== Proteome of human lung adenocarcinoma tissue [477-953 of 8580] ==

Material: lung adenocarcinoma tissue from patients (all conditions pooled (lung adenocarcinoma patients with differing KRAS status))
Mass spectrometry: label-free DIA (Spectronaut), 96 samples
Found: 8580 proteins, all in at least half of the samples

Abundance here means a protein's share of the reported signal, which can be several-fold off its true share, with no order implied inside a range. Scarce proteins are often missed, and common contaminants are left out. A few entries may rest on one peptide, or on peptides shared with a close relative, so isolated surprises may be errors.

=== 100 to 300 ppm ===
A2M (Alpha-2-macroglobulin) [P01023]
ABHD14B (Putative protein-lysine deacylase ABHD14B) [Q96IU4]
ABRACL (Costars family protein ABRACL) [Q9P1F3]
ACAA2 (3-ketoacyl-CoA thiolase, mitochondrial) [P42765]
ACADM (Medium-chain specific acyl-CoA dehydrogenase, mitochondrial) [P11310]
ACADVL (Very long-chain specific acyl-CoA dehydrogenase, mitochondrial) [P49748]
ACAT1 (Acetyl-CoA acetyltransferase, mitochondrial) [P24752]
ACLY (ATP-citrate synthase) [P53396]
ACO2 (Aconitate hydratase, mitochondrial) [Q99798]
ACOT13 (Acyl-coenzyme A thioesterase 13) [Q9NPJ3]
ACP1 (Low molecular weight phosphotyrosine protein phosphatase) [P24666]
ACP2 (Lysosomal acid phosphatase) [P11117]
ACSL5 (Long-chain-fatty-acid--CoA ligase 5) [Q9ULC5]
ACTA1 (Actin, alpha skeletal muscle) [P68133]
ADH5 (Alcohol dehydrogenase class-3) [P11766]
ADH7 (All-trans-retinol dehydrogenase [NAD(+)] ADH7) [P40394]
ADSS2 (Adenylosuccinate synthetase isozyme 2) [P30520]
AGER (Advanced glycosylation end product-specific receptor) [Q15109]
AGRN (Agrin) [O00468]
AHCY (Adenosylhomocysteinase) [P23526]
AHCYL1 (S-adenosylhomocysteine hydrolase-like protein 1) [O43865]
AHSA1 (Activator of 90 kDa heat shock protein ATPase homolog 1) [O95433]
AHSG (Alpha-2-HS-glycoprotein) [P02765]
AIFM1 (Apoptosis-inducing factor 1, mitochondrial) [O95831]
AKR1B15 (Aldo-keto reductase family 1 member B15) [C9JRZ8]
ALDH3A2 (Aldehyde dehydrogenase family 3 member A2) [P51648]
ALDH6A1 (Methylmalonate-semialdehyde/malonate-semialdehyde dehydrogenase [acylating], mitochondrial) [Q02252]
ALDH7A1 (Alpha-aminoadipic semialdehyde dehydrogenase) [P49419]
ALDH9A1 (4-trimethylaminobutyraldehyde dehydrogenase) [P49189]
ALOX5AP (Arachidonate 5-lipoxygenase-activating protein) [P20292]
ALYREF (THO complex subunit 4) [Q86V81]
AMBP (Protein AMBP) [P02760]
ANP32B (Acidic leucine-rich nuclear phosphoprotein 32 family member B) [Q92688]
ANXA7 (Annexin A7) [P20073]
AP2B1 (AP-2 complex subunit beta) [P63010]
APEX1 (DNA repair nuclease/redox regulator APEX1) [P27695]
APOA2 (Apolipoprotein A-II) [P02652]
APOD (Apolipoprotein D) [P05090]
APRT (Adenine phosphoribosyltransferase) [P07741]
ARCN1 (Coatomer subunit delta) [P48444]
ARF6 (ADP-ribosylation factor 6) [P62330]
ARHGAP1 (Rho GTPase-activating protein 1) [Q07960]
ARHGEF1 (Rho guanine nucleotide exchange factor 1) [Q92888]
ARPC1B (Actin-related protein 2/3 complex subunit 1B) [O15143]
ARPC3 (Actin-related protein 2/3 complex subunit 3) [O15145]
ARPC5L (Actin-related protein 2/3 complex subunit 5-like protein) [Q9BPX5]
ASPH (Aspartyl/asparaginyl beta-hydroxylase) [Q12797]
ATP1B1 (Sodium/potassium-transporting ATPase subunit beta-1) [P05026]
ATP2A2 (Sarcoplasmic/endoplasmic reticulum calcium ATPase 2) [P16615]
ATP5F1D (ATP synthase F(1) complex subunit delta, mitochondrial) [P30049]
ATP5F1E (ATP synthase F(1) complex subunit epsilon, mitochondrial) [P56381]
ATP5ME (ATP synthase F(0) complex subunit e, mitochondrial) [P56385]
ATP5MG (ATP synthase F(0) complex subunit g, mitochondrial) [O75964]
ATP5PD (ATP synthase peripheral stalk subunit d, mitochondrial) [O75947]
ATP6V0D1 (V-type proton ATPase subunit d 1) [P61421]
ATP6V1A (V-type proton ATPase catalytic subunit A) [P38606]
ATP6V1B1 (V-type proton ATPase subunit B, kidney isoform) [P15313]
ATP6V1B2 (V-type proton ATPase subunit B, brain isoform) [P21281]
AZU1 (Azurocidin) [P20160]
B2M (Beta-2-microglobulin) [P61769]
BANF1 (Barrier-to-autointegration factor) [O75531]
BSG (Basigin) [P35613]
C1QBP (Complement component 1 Q subcomponent-binding protein, mitochondrial) [Q07021]
CA2 (Carbonic anhydrase 2) [P00918]
CALD1 (Caldesmon) [Q05682]
CAND1 (Cullin-associated NEDD8-dissociated protein 1) [Q86VP6]
CAPZA1 (F-actin-capping protein subunit alpha-1) [P52907]
CAPZA2 (F-actin-capping protein subunit alpha-2) [P47755]
CAV1 (Caveolin-1) [Q03135]
CBR3 (Carbonyl reductase [NADPH] 3) [O75828]
CCT2 (T-complex protein 1 subunit beta) [P78371]
CCT5 (T-complex protein 1 subunit epsilon) [P48643]
CCT6A (T-complex protein 1 subunit zeta) [P40227]
CD44 (CD44 antigen) [P16070]
CD47 (Leukocyte surface antigen CD47) [Q08722]
CD63 (CD63 antigen) [P08962]
CDC42 (Cell division control protein 42 homolog) [P60953]
CHCHD2 (Coiled-coil-helix-coiled-coil-helix domain-containing protein 2) [Q9Y6H1]
CIRBP (Cold-inducible RNA-binding protein) [Q14011]
CLIC1 (Chloride intracellular channel protein 1) [O00299]
CLTA (Clathrin light chain A) [P09496]
CLTCL1 (Clathrin heavy chain 2) [P53675]
CNN1 (Calponin-1) [P51911]
CNN3 (Calponin-3) [Q15417]
COL10A1 (Collagen alpha-1(X) chain) [Q03692]
COL11A2 (Collagen alpha-2(XI) chain) [P13942]
COL18A1 (Collagen alpha-1(XVIII) chain) [P39060]
COL4A1 (Collagen alpha-1(IV) chain) [P02462]
COL4A2 (Collagen alpha-2(IV) chain) [P08572]
COLGALT1 (Procollagen galactosyltransferase 1) [Q8NBJ5]
COPZ1 (Coatomer subunit zeta-1) [P61923]
CORO1C (Coronin-1C) [Q9ULV4]
COTL1 (Coactosin-like protein) [Q14019]
COX5A (Cytochrome c oxidase subunit 5A, mitochondrial) [P20674]
COX6B1 (Cytochrome c oxidase subunit 6B1) [P14854]
CPNE8 (Copine-8) [Q86YQ8]
CPPED1 (Serine/threonine-protein phosphatase CPPED1) [Q9BRF8]
CRIP2 (Cysteine-rich protein 2) [P52943]
CSRP1 (Cysteine and glycine-rich protein 1) [P21291]
CTBP1 (C-terminal-binding protein 1) [Q13363]
CTSH (Pro-cathepsin H) [P09668]
CTSS (Cathepsin S) [P25774]
CUTA (Protein CutA) [O60888]
CYB5R1 (NADH-cytochrome b5 reductase 1) [Q9UHQ9]
CYCS (Cytochrome c) [P99999]
DAD1 (Dolichyl-diphosphooligosaccharide--protein glycosyltransferase subunit DAD1) [P61803]
DBI (Acyl-CoA-binding protein) [P07108]
DCPS (m7GpppX diphosphatase) [Q96C86]
DCXR (L-xylulose reductase) [Q7Z4W1]
DDOST (Dolichyl-diphosphooligosaccharide--protein glycosyltransferase 48 kDa subunit) [P39656]
DDX5 (Probable ATP-dependent RNA helicase DDX5) [P17844]
DDX6 (Probable ATP-dependent RNA helicase DDX6) [P26196]
DEK (Protein DEK) [P35659]
DERL1 (Derlin-1) [Q9BUN8]
DHRS7 (Dehydrogenase/reductase SDR family member 7) [Q9Y394]
DHX15 (ATP-dependent RNA helicase DHX15) [O43143]
DHX9 (ATP-dependent RNA helicase A) [Q08211]
DLST (Dihydrolipoyllysine-residue succinyltransferase component of 2-oxoglutarate dehydrogenase complex, mitochondrial) [P36957]
DNPEP (Aspartyl aminopeptidase) [Q9ULA0]
DPP4 (Dipeptidyl peptidase 4) [P27487]
DPYSL4 (Dihydropyrimidinase-related protein 4) [O14531]
DYNC1H1 (Cytoplasmic dynein 1 heavy chain 1) [Q14204]
DYNLL1 (Dynein light chain 1, cytoplasmic) [P63167]
DYNLL2 (Dynein light chain 2, cytoplasmic) [Q96FJ2]
ECHDC1 (Ethylmalonyl-CoA decarboxylase) [Q9NTX5]
ECHS1 (Enoyl-CoA hydratase, mitochondrial) [P30084]
ECI1 (Enoyl-CoA delta isomerase 1, mitochondrial) [P42126]
EFHD2 (EF-hand domain-containing protein D2) [Q96C19]
EIF2S1 (Eukaryotic translation initiation factor 2 subunit 1) [P05198]
EIF2S2 (Eukaryotic translation initiation factor 2 subunit 2) [P20042]
EIF3A (Eukaryotic translation initiation factor 3 subunit A) [Q14152]
EIF3B (Eukaryotic translation initiation factor 3 subunit B) [P55884]
EIF3F (Eukaryotic translation initiation factor 3 subunit F) [O00303]
EIF3K (Eukaryotic translation initiation factor 3 subunit K) [Q9UBQ5]
EIF4A1 (Eukaryotic initiation factor 4A-I) [P60842]
EIF4E (Eukaryotic translation initiation factor 4E) [P06730]
ELANE (Neutrophil elastase) [P08246]
ELAVL1 (ELAV-like protein 1) [Q15717]
ENTPD1 (Ectonucleoside triphosphate diphosphohydrolase 1) [P49961]
ERH (Enhancer of rudimentary homolog) [P84090]
ERO1A (ERO1-like protein alpha) [Q96HE7]
ERP44 (Endoplasmic reticulum resident protein 44) [Q9BS26]
ETF1 (Eukaryotic peptide chain release factor subunit 1) [P62495]
ETFA (Electron transfer flavoprotein subunit alpha, mitochondrial) [P13804]
EWSR1 (RNA-binding protein EWS) [Q01844]
F13A1 (Coagulation factor XIII A chain) [P00488]
FABP7 (Fatty acid-binding protein, brain) [O15540]
FAM120A (Constitutive coactivator of PPAR-gamma-like protein 1) [Q9NZB2]
FASN (Fatty acid synthase) [P49327]
FBL (rRNA 2'-O-methyltransferase fibrillarin) [P22087]
FBLN1 (Fibulin-1) [P23142]
FBN1 (Fibrillin-1) [P35555]
FBN2 (Fibrillin-2) [P35556]
FBP1 (Fructose-1,6-bisphosphatase 1) [P09467]
FBP2 (Fructose-1,6-bisphosphatase isozyme 2) [O00757]
FDXR (NADPH:adrenodoxin oxidoreductase, mitochondrial) [P22570]
FGG (Fibrinogen gamma chain) [P02679]
FH (Fumarate hydratase, mitochondrial) [P07954]
FHL1 (Four and a half LIM domains protein 1) [Q13642]
FKBP1A (Peptidyl-prolyl cis-trans isomerase FKBP1A) [P62942]
FSCN1 (Fascin) [Q16658]
FUCA1 (Tissue alpha-L-fucosidase) [P04066]
G3BP1 (Ras GTPase-activating protein-binding protein 1) [Q13283]
G6PD (Glucose-6-phosphate 1-dehydrogenase) [P11413]
GAA (Lysosomal alpha-glucosidase) [P10253]
GALM (Galactose mutarotase) [Q96C23]
GCA (Grancalcin) [P28676]
GET3 (ATPase GET3) [O43681]
GLOD4 (Glyoxalase domain-containing protein 4) [Q9HC38]
GNA13 (Guanine nucleotide-binding protein subunit alpha-13) [Q14344]
GNAI2 (Guanine nucleotide-binding protein G(i) subunit alpha-2) [P04899]
GNAS
GNG12 (Guanine nucleotide-binding protein G(I)/G(S)/G(O) subunit gamma-12) [Q9UBI6]
GNS (N-acetylglucosamine-6-sulfatase) [P15586]
GPD1L (Glycerol-3-phosphate dehydrogenase 1-like protein) [Q8N335]
GPD2 (Glycerol-3-phosphate dehydrogenase, mitochondrial) [P43304]
GPI (Glucose-6-phosphate isomerase) [P06744]
GPX1 (Glutathione peroxidase 1) [P07203]
GPX4 (Phospholipid hydroperoxide glutathione peroxidase GPX4) [P36969]
GRHPR (Glyoxylate reductase/hydroxypyruvate reductase) [Q9UBQ7]
GRN (Progranulin) [P28799]
GSTK1 (Glutathione S-transferase kappa 1) [Q9Y2Q3]
GUSB (Beta-glucuronidase) [P08236]
GYG1 (Glycogenin-1) [P46976]
H1-2 (Histone H1.2) [P16403]
HAS1 (Hyaluronan synthase 1) [Q92839]
HBE1 (Hemoglobin subunit epsilon) [P02100]
HDAC1 (Histone deacetylase 1) [Q13547]
HDGF (Hepatoma-derived growth factor) [P51858]
HDGFL2 (Hepatoma-derived growth factor-related protein 2) [Q7Z4V5]
HEBP1 (Heme-binding protein 1) [Q9NRV9]
HEXA (Beta-hexosaminidase subunit alpha) [P06865]
HK1 (Hexokinase-1) [P19367]
HLA-DPA1 (HLA class II histocompatibility antigen, DP alpha 1 chain) [P20036]
HM13 (Signal peptide peptidase) [Q8TCT9]
HMGA1 (High mobility group protein HMG-I/HMG-Y) [P17096]
HMGB2 (High mobility group protein B2) [P26583]
HMGB3 (High mobility group protein B3) [O15347]
HMGN2 (Non-histone chromosomal protein HMG-17) [P05204]
HNRNPA0 (Heterogeneous nuclear ribonucleoprotein A0) [Q13151]
HNRNPD (Heterogeneous nuclear ribonucleoprotein D0) [Q14103]
HNRNPF (Heterogeneous nuclear ribonucleoprotein F) [P52597]
HNRNPH2 (Heterogeneous nuclear ribonucleoprotein H2) [P55795]
HNRNPH3 (Heterogeneous nuclear ribonucleoprotein H3) [P31942]
HNRNPUL2 (Heterogeneous nuclear ribonucleoprotein U-like protein 2) [Q1KMD3]
HPCAL1 (Hippocalcin-like protein 1) [P37235]
HSD17B10 (3-hydroxyacyl-CoA dehydrogenase type-2) [Q99714]
HSD17B12 (Very-long-chain 3-oxoacyl-CoA reductase) [Q53GQ0]
HSPA4 (Heat shock 70 kDa protein 4) [P34932]
HSPG2 (Basement membrane-specific heparan sulfate proteoglycan core protein) [P98160]
IARS1 (Isoleucine--tRNA ligase, cytoplasmic) [P41252]
IARS2 (Isoleucine--tRNA ligase, mitochondrial) [Q9NSE4]
ICAM1 (Intercellular adhesion molecule 1) [P05362]
IDH2 (Isocitrate dehydrogenase [NADP], mitochondrial) [P48735]
IDH3A (Isocitrate dehydrogenase [NAD] subunit alpha, mitochondrial) [P50213]
IGHV1-69 (Immunoglobulin heavy variable 1-69) [P01742]
IGHV3-7 (Immunoglobulin heavy variable 3-7) [P01780]
IGHV3-73 (Immunoglobulin heavy variable 3-73) [A0A0B4J1V6]
IGHV3-74 (Immunoglobulin heavy variable 3-74) [A0A0B4J1X5]
IGHV4-34 (Immunoglobulin heavy variable 4-34) [P06331]
IGKV2D-29 (Immunoglobulin kappa variable 2D-29) [A0A075B6S2]
IGKV3D-20 (Immunoglobulin kappa variable 3D-20) [A0A0C4DH25]
IGLL1 (Immunoglobulin lambda-like polypeptide 1) [P15814]
ILF2 (Interleukin enhancer-binding factor 2) [Q12905]
INA (Alpha-internexin) [Q16352]
ITGB6 (Integrin beta-6) [P18564]
ITIH2 (Inter-alpha-trypsin inhibitor heavy chain H2) [P19823]
IVD (Isovaleryl-CoA dehydrogenase, mitochondrial) [P26440]
JCHAIN (Immunoglobulin J chain) [P01591]
KIF5B (Kinesin-1 heavy chain) [P33176]
KLKB1 (Plasma kallikrein) [P03952]
LAMTOR3 (Ragulator complex protein LAMTOR3) [Q9UHA4]
LANCL1 (Glutathione S-transferase LANCL1) [O43813]
LCN2 (Neutrophil gelatinase-associated lipocalin) [P80188]
LMAN1 (Protein ERGIC-53) [P49257]
LMNB1 (Lamin-B1) [P20700]
LRP1 (Prolow-density lipoprotein receptor-related protein 1) [Q07954]
LRRC47 (Leucine-rich repeat-containing protein 47) [Q8N1G4]
LSM3 (U6 snRNA-associated Sm-like protein LSm3) [P62310]
LTBP1 (Latent-transforming growth factor beta-binding protein 1) [Q14766]
LYPLA1 (Acyl-protein thioesterase 1) [O75608]
MAP4 (Microtubule-associated protein 4) [P27816]
MAPK1 (Mitogen-activated protein kinase 1) [P28482]
MAPK3 (Mitogen-activated protein kinase 3) [P27361]
MAT2A (S-adenosylmethionine synthase isoform type-2) [P31153]
MAT2B (Methionine adenosyltransferase 2 subunit beta) [Q9NZL9]
MGP (Matrix Gla protein) [P08493]
MGST1 (Microsomal glutathione S-transferase 1) [P10620]
MGST3 (Glutathione S-transferase 3, mitochondrial) [O14880]
MOGS (Mannosyl-oligosaccharide glucosidase) [Q13724]
MT-ATP6 (ATP synthase F(0) complex subunit a) [P00846]
MTDH (Protein LYRIC) [Q86UE4]
MYADM (Myeloid-associated differentiation marker) [Q96S97]
MYLK (Myosin light chain kinase, smooth muscle) [Q15746]
MYO1C (Unconventional myosin-Ic) [O00159]
MYOF (Myoferlin) [Q9NZM1]
MZB1 (Marginal zone B- and B1-cell-specific protein) [Q8WU39]
NACA
NAGK (N-acetyl-D-glucosamine kinase) [Q9UJ70]
NAP1L4 (Nucleosome assembly protein 1-like 4) [Q99733]
NARS1 (Asparagine--tRNA ligase, cytoplasmic) [O43776]
NAXE (NAD(P)H-hydrate epimerase) [Q8NCW5]
NCSTN (Nicastrin) [Q92542]
NDRG1 (Protein NDRG1) [Q92597]
NDUFB10 (NADH dehydrogenase [ubiquinone] 1 beta subcomplex subunit 10) [O96000]
NDUFB11 (NADH dehydrogenase [ubiquinone] 1 beta subcomplex subunit 11, mitochondrial) [Q9NX14]
NDUFB2 (NADH dehydrogenase [ubiquinone] 1 beta subcomplex subunit 2, mitochondrial) [O95178]
NDUFS1 (NADH-ubiquinone oxidoreductase 75 kDa subunit, mitochondrial) [P28331]
NDUFS2 (NADH dehydrogenase [ubiquinone] iron-sulfur protein 2, mitochondrial) [O75306]
NDUFS8 (NADH dehydrogenase [ubiquinone] iron-sulfur protein 8, mitochondrial) [O00217]
NID1 (Nidogen-1) [P14543]
NIPSNAP1 (Protein NipSnap homolog 1) [Q9BPW8]
NNT (NAD(P) transhydrogenase, mitochondrial) [Q13423]
NONO (Non-POU domain-containing octamer-binding protein) [Q15233]
NPC2 (NPC intracellular cholesterol transporter 2) [P61916]
NPEPPS (Puromycin-sensitive aminopeptidase) [P55786]
NPM1 (Nucleophosmin) [P06748]
NRAS (GTPase NRas) [P01111]
NSF (Vesicle-fusing ATPase) [P46459]
NSUN2 (RNA cytosine C(5)-methyltransferase NSUN2) [Q08J23]
NUCB1 (Nucleobindin-1) [Q02818]
NUTF2 (Nuclear transport factor 2) [P61970]
OAS3 (2'-5'-oligoadenylate synthase 3) [Q9Y6K5]
OCIAD2 (OCIA domain-containing protein 2) [Q56VL3]
OGDH (2-oxoglutarate dehydrogenase complex component E1) [Q02218]
OSTF1 (Osteoclast-stimulating factor 1) [Q92882]
PABPC1 (Polyadenylate-binding protein 1) [P11940]
PABPC4 (Polyadenylate-binding protein 4) [Q13310]
PCYOX1 (Prenylcysteine oxidase 1) [Q9UHG3]
PDCD6IP (Programmed cell death 6-interacting protein) [Q8WUM4]
PDIA4 (Protein disulfide-isomerase A4) [P13667]
PDIA5 (Protein disulfide-isomerase A5) [Q14554]
PDLIM1 (PDZ and LIM domain protein 1) [O00151]
PEPD (Xaa-Pro dipeptidase) [P12955]
PFKL (ATP-dependent 6-phosphofructokinase, liver type) [P17858]
PGAM1 (Phosphoglycerate mutase 1) [P18669]
PGAM2 (Phosphoglycerate mutase 2) [P15259]
PGM1 (Phosphoglucomutase-1) [P36871]
PGRMC2 (Membrane-associated progesterone receptor component 2) [O15173]
PHB1 (Prohibitin 1) [P35232]
PHKA1 (Phosphorylase b kinase regulatory subunit alpha, skeletal muscle isoform) [P46020]
PI4KA (Phosphatidylinositol 4-kinase alpha) [P42356]
PIGR (Polymeric immunoglobulin receptor) [P01833]
PLD3 (5'-3' exonuclease PLD3) [Q8IV08]
PLS3 (Plastin-3) [P13797]
PML (Protein PML) [P29590]
PNP (Purine nucleoside phosphorylase) [P00491]
PON2 (Serum paraoxonase/arylesterase 2) [Q15165]
POTEI (POTE ankyrin domain family member I) [P0CG38]
PPA1 (Inorganic pyrophosphatase) [Q15181]
PPA2 (Inorganic pyrophosphatase 2, mitochondrial) [Q9H2U2]
PPP1CA (Serine/threonine-protein phosphatase PP1-alpha catalytic subunit) [P62136]
PPP1CC (Serine/threonine-protein phosphatase PP1-gamma catalytic subunit) [P36873]
PPP1R7 (Protein phosphatase 1 regulatory subunit 7) [Q15435]
PPP2R1A (Serine/threonine-protein phosphatase 2A 65 kDa regulatory subunit A alpha isoform) [P30153]
PPP3CB (Serine/threonine-protein phosphatase 2B catalytic subunit beta isoform) [P16298]
PRDX4 (Peroxiredoxin-4) [Q13162]
PRKDC (DNA-dependent protein kinase catalytic subunit) [P78527]
PRMT1 (Protein arginine N-methyltransferase 1) [Q99873]
PRPS2 (Ribose-phosphate pyrophosphokinase 2) [P11908]
PRTN3 (Myeloblastin) [P24158]
PSMA3 (Proteasome subunit alpha type-3) [P25788]
PSMA5 (Proteasome subunit alpha type-5) [P28066]
PSMB2 (Proteasome subunit beta type-2) [P49721]
PSMB3 (Proteasome subunit beta type-3) [P49720]
PSMB4 (Proteasome subunit beta type-4) [P28070]
PSMB6 (Proteasome subunit beta type-6) [P28072]
PSMB8 (Proteasome subunit beta type-8) [P28062]
PSMB9 (Proteasome subunit beta type-9) [P28065]
PSMC1 (26S proteasome regulatory subunit 4) [P62191]
PSMC2 (26S proteasome regulatory subunit 7) [P35998]
PSMC4 (26S proteasome regulatory subunit 6B) [P43686]
PSMC6 (26S proteasome regulatory subunit 10B) [P62333]
PSMD14 (26S proteasome non-ATPase regulatory subunit 14) [O00487]
PSMF1 (Proteasome inhibitor PI31 subunit) [Q92530]
PSPC1 (Paraspeckle component 1) [Q8WXF1]
PTBP1 (Polypyrimidine tract-binding protein 1) [P26599]
PTBP2 (Polypyrimidine tract-binding protein 2) [Q9UKA9]
PTPA (Serine/threonine-protein phosphatase 2A activator) [Q15257]
PURA (Transcriptional activator protein Pur-alpha) [Q00577]
PYGM (Glycogen phosphorylase, muscle form) [P11217]
RAB18 (Ras-related protein Rab-18) [Q9NP72]
RAB1B (Ras-related protein Rab-1B) [Q9H0U4]
RAB25 (Ras-related protein Rab-25) [P57735]
RAB3A (Ras-related protein Rab-3A) [P20336]
RAB43 (Ras-related protein Rab-43) [Q86YS6]
RAB5C (Ras-related protein Rab-5C) [P51148]
RAB6B (Ras-related protein Rab-6B) [Q9NRW1]
RAC2 (Ras-related C3 botulinum toxin substrate 2) [P15153]
RALY (RNA-binding protein Raly) [Q9UKM9]
RANBP1 (Ran-specific GTPase-activating protein) [P43487]
RARS1 (Arginine--tRNA ligase, cytoplasmic) [P54136]
RBBP4 (Histone-binding protein RBBP4) [Q09028]
RBM14 (RNA-binding protein 14) [Q96PK6]
RBM8A (RNA-binding protein 8A) [Q9Y5S9]
RHOA (Transforming protein RhoA) [P61586]
RNASE3 (Eosinophil cationic protein) [P12724]
RNPEP (Aminopeptidase B) [Q9H4A4]
RPL10 (Large ribosomal subunit protein uL16) [P27635]
RPL18 (Large ribosomal subunit protein eL18) [Q07020]
RPL21 (Large ribosomal subunit protein eL21) [P46778]
RPL28 (Large ribosomal subunit protein eL28) [P46779]
RPL29 (Large ribosomal subunit protein eL29) [P47914]
RPL3 (Large ribosomal subunit protein uL3) [P39023]
RPL32 (Large ribosomal subunit protein eL32) [P62910]
RPL36A (Large ribosomal subunit protein eL42) [P83881]
RPL38 (Large ribosomal subunit protein eL38) [P63173]
RPL9 (Large ribosomal subunit protein uL6) [P32969]
RPLP1 (Large ribosomal subunit protein P1) [P05386]
RPN2 (Dolichyl-diphosphooligosaccharide--protein glycosyltransferase subunit 2) [P04844]
RPS10 (Small ribosomal subunit protein eS10) [P46783]
RPS24 (Small ribosomal subunit protein eS24) [P62847]
RPS29 (Small ribosomal subunit protein uS14) [P62273]
RRBP1 (Ribosome-binding protein 1) [Q9P2E9]
RSU1 (Ras suppressor protein 1) [Q15404]
RTCB (RNA-splicing ligase RtcB homolog) [Q9Y3I0]
RUVBL1 (RuvB-like 1) [Q9Y265]
RUVBL2 (RuvB-like 2) [Q9Y230]
S100A13 (Protein S100-A13) [Q99584]
S100P (Protein S100-P) [P25815]
SAMM50 (Sorting and assembly machinery component 50 homolog) [Q9Y512]
SARNP (SAP domain-containing ribonucleoprotein) [P82979]
SCCPDH (Saccharopine dehydrogenase-like oxidoreductase) [Q8NBX0]
SCFD1 (Sec1 family domain-containing protein 1) [Q8WVM8]
SDHA (Succinate dehydrogenase [ubiquinone] flavoprotein subunit, mitochondrial) [P31040]
SDHB (Succinate dehydrogenase [ubiquinone] iron-sulfur subunit, mitochondrial) [P21912]
SEC11A (Signal peptidase complex catalytic subunit SEC11A) [P67812]
SEC61A1 (Protein transport protein Sec61 subunit alpha isoform 1) [P61619]
SEC61B (Protein transport protein Sec61 subunit beta) [P60468]
SEPTIN7 (Septin-7) [Q16181]
SEPTIN9 (Septin-9) [Q9UHD8]
SERBP1 (SERPINE1 mRNA-binding protein 1) [Q8NC51]
SERPING1 (Plasma protease C1 inhibitor) [P05155]
SET (Protein SET) [Q01105]
SF3B2 (Splicing factor 3B subunit 2) [Q13435]
SF3B3 (Splicing factor 3B subunit 3) [Q15393]
SFN (14-3-3 protein sigma) [P31947]
SKP1 (S-phase kinase-associated protein 1) [P63208]
SLC25A1 (Tricarboxylate transport protein, mitochondrial) [P53007]
SLC25A11 (Mitochondrial 2-oxoglutarate/malate carrier protein) [Q02978]
SLC25A12 (Electrogenic aspartate/glutamate antiporter SLC25A12, mitochondrial) [O75746]
SLC25A21 (Mitochondrial 2-oxodicarboxylate carrier) [Q9BQT8]
SLC4A1 (Band 3 anion transport protein) [P02730]
SND1 (Staphylococcal nuclease domain-containing protein 1) [Q7KZF4]
SNRPB (Small nuclear ribonucleoprotein-associated proteins B and B') [P14678]
SNRPD2 (Small nuclear ribonucleoprotein Sm D2) [P62316]
SNRPE (Small nuclear ribonucleoprotein E) [P62304]
SNU13 (NHP2-like protein 1) [P55769]
SNX1 (Sorting nexin-1) [Q13596]
SNX3 (Sorting nexin-3) [O60493]
SOD1 (Superoxide dismutase [Cu-Zn]) [P00441]
SORBS3 (Vinexin) [O60504]
SPCS2 (Signal peptidase complex subunit 2) [Q15005]
SPCS3 (Signal peptidase complex subunit 3) [P61009]
SPTAN1 (Spectrin alpha chain, non-erythrocytic 1) [Q13813]
SQOR (Sulfide:quinone oxidoreductase, mitochondrial) [Q9Y6N5]
SRP9 (Signal recognition particle 9 kDa protein) [P49458]
SRRM2 (Serine/arginine repetitive matrix protein 2) [Q9UQ35]
SRSF9 (Serine/arginine-rich splicing factor 9) [Q13242]
SSB (Lupus La protein) [P05455]
SSBP1 (Single-stranded DNA-binding protein, mitochondrial) [Q04837]
ST13 (Hsc70-interacting protein) [P50502]
STT3A (Dolichyl-diphosphooligosaccharide--protein glycosyltransferase subunit STT3A) [P46977]
STT3B (Dolichyl-diphosphooligosaccharide--protein glycosyltransferase subunit STT3B) [Q8TCJ2]
STX7 (Syntaxin-7) [O15400]
SUCLG2 (Succinate--CoA ligase [GDP-forming] subunit beta, mitochondrial) [Q96I99]
SULT1A1 (Sulfotransferase 1A1) [P50225]
SUMO2 (Small ubiquitin-related modifier 2) [P61956]
SURF4 (Surfeit locus protein 4) [O15260]
SYNGR2 (Synaptogyrin-2) [O43760]
TAP2 (Antigen peptide transporter 2) [Q03519]
TAPBP (Tapasin) [O15533]
TARS1 (Threonine--tRNA ligase 1, cytoplasmic) [P26639]
TCP1 (T-complex protein 1 subunit alpha) [P17987]
TECR (Very-long-chain enoyl-CoA reductase) [Q9NZ01]
THBS1 (Thrombospondin-1) [P07996]
THY1 (Thy-1 membrane glycoprotein) [P04216]
TIMP3 (Metalloproteinase inhibitor 3) [P35625]
TLN1 (Talin-1) [Q9Y490]
TMED10 (Transmembrane emp24 domain-containing protein 10) [P49755]
TMED5 (Transmembrane emp24 domain-containing protein 5) [Q9Y3A6]
TMED7 (Transmembrane emp24 domain-containing protein 7) [Q9Y3B3]
TMEM43 (Transmembrane protein 43) [Q9BTV4]
TMOD3 (Tropomodulin-3) [Q9NYL9]
TMPRSS4 (Transmembrane protease serine 4) [Q9NRS4]
TMSB10 (Thymosin beta-10) [P63313]
TMX1 (Thioredoxin-related transmembrane protein 1) [Q9H3N1]
TPD52L2 (Tumor protein D54) [O43399]
TPM1 (Tropomyosin alpha-1 chain) [P09493]
TPM4 (Tropomyosin alpha-4 chain) [P67936]
TSN (Translin) [Q15631]
TTLL12 (Tubulin--tyrosine ligase-like protein 12) [Q14166]
TXNDC5 (Thioredoxin domain-containing protein 5) [Q8NBS9]
U2AF2 (Splicing factor U2AF 65 kDa subunit) [P26368]
UBE2D2 (Ubiquitin-conjugating enzyme E2 D2) [P62837]
UBE2K (Ubiquitin-conjugating enzyme E2 K) [P61086]
UBE2M (NEDD8-conjugating enzyme Ubc12) [P61081]
UBE2V1 (Ubiquitin-conjugating enzyme E2 variant 1) [Q13404]
UFC1 (Ubiquitin-fold modifier-conjugating enzyme 1) [Q9Y3C8]
UFL1 (E3 UFM1-protein ligase 1) [O94874]
UGDH (UDP-glucose 6-dehydrogenase) [O60701]
UGGT1 (UDP-glucose:glycoprotein glucosyltransferase 1) [Q9NYU2]
UGP2 (UTP--glucose-1-phosphate uridylyltransferase) [Q16851]
UPF1 (Regulator of nonsense transcripts 1) [Q92900]
UQCRC2 (Cytochrome b-c1 complex subunit 2, mitochondrial) [P22695]
VAMP2 (Vesicle-associated membrane protein 2) [P63027]
VAPA (Vesicle-associated membrane protein-associated protein A) [Q9P0L0]
VARS1 (Valine--tRNA ligase) [P26640]
VPS26A (Vacuolar protein sorting-associated protein 26A) [O75436]
VPS35 (Vacuolar protein sorting-associated protein 35) [Q96QK1]
VPS4B (Vacuolar protein sorting-associated protein 4B) [O75351]
VWA5A (von Willebrand factor A domain-containing protein 5A) [O00534]
WDR1 (WD repeat-containing protein 1) [O75083]
WIPF1 (WAS/WASL-interacting protein family member 1) [O43516]
WWC1 (Protein KIBRA) [Q8IX03]
YBX1 (Y-box-binding protein 1) [P67809]
ZYX (Zyxin) [Q15942]